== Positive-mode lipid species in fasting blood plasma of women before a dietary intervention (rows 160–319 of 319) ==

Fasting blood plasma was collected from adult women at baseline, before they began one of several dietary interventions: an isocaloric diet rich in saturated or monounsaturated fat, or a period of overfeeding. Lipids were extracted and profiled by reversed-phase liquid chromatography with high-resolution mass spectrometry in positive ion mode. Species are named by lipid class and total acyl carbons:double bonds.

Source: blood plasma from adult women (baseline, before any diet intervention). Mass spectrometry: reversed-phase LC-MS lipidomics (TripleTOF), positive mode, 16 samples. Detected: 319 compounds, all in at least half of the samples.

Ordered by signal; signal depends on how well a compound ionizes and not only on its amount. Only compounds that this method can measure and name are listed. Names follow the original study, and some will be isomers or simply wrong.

- TG 51:5
- LPC 22:5
- LPE 18:1
- PE 38:6
- SM 37:2
- SM 31:1
- SM 32:0
- PE 40:6
- TG 58:6
- LPE 16:0
- PC 34:5
- CE 20:2
- LPC 20:2
- PC 31:0
- TG 44:0
- LPC 19:0
- PE 36:1
- PC 39:4
- LPE 22:6
- SM 44:2
- PC 37:5
- SM 33:0
- TG 42:0
- TG 53:1
- SM 39:0
- PI 38:4
- CE 22:5
- TG 53:6
- PC 37:6
- DG 36:1
- LPC 20:0
- PE 34:1
- PE P-40:4
- TG 56:1
- DG 36:0
- DG 34:0
- TG 56:10
- TG 42:1
- TG 58:11
- PC 28:0
- TG 40:1
- PC 37:1
- TG 58:2
- TG 55:6
- TG 58:3
- LPC 20:1
- PE P-34:1
- TG 49:4
- TG 55:4
- SM 41:4
- SM 33:2
- TG 40:0
- CE 22:4
- TG 54:0
- SM 44:1;O2
- LPC 17:1
- PC 40:3
- PC 33:3
- SM with a 21:1 acyl chain
- PC P-44:4
- SM 42:2;O3
- TG 58:5
- SM 44:1
- PC 42:10
- PE P-36:1
- TG 53:7
- PC 40:5
- CE 16:0
- LPC 24:0
- PC 40:2
- DG 38:5
- PC 31:1
- LPC 22:4
- CE 18:0
- TG 55:2
- PI 34:1
- TG 60:10
- TG 58:4
- LPE P-18:0
- CE 16:1
- PC 42:2
- PC 36:7
- SM 36:0;O3
- CE 20:4
- TG 55:3
- PC 39:3
- PC 32:3
- TG 60:11
- TG 49:0
- DG 34:3
- PI 36:2
- TG 60:9
- TG 53:0
- PC 35:5
- DG 38:6
- PC 42:7
- SM 38:4
- PE P-38:2
- PC 42:4
- PI 38:3
- PC 42:9
- DG 36:5
- PC 29:0
- PI 36:4
- PC 40:1
- SM with a 21:0 acyl chain
- PE P-36:5
- DG 32:0
- TG 60:12
- TG 60:8
- LPC 22:0
- DG 32:1
- Cer 34:1;O2
- SM 45:1;O3
- PC 42:8
- PC 40:10
- LPE P-16:0
- PC 38:9
- TG 55:1
- TG 58:1
- PI 36:3
- DG 38:4
- PC 42:3
- PC O-36:0
- Cer 36:1;O2
- DG 38:1
- PI 38:5
- DG 38:3
- PE 36:5
- PE 36:0
- LPE 18:3
- DG 32:2
- PC 30:1
- DG 38:2
- TG 57:1
- SM 30:0
- LPC 24:1
- PS 36:2
- DG 33:2
- PC 30:3
- DG 35:1
- LPE P-20:0
- DG 40:7
- PC 44:5
- PC 26:0
- DG 40:6
- TG O-50:0
- PC 19:1
- LPC 22:1
- DG 35:2
- TG 60:1
- Cer 36:0;O2
- Cer 41:1;O2
- SM 29:1
- TG 62:2
- SM 40:4
- TG 58:0
- PS 40:4
- TG 62:1
- DG 60:1 or TG O-60:1 or TG P-60:0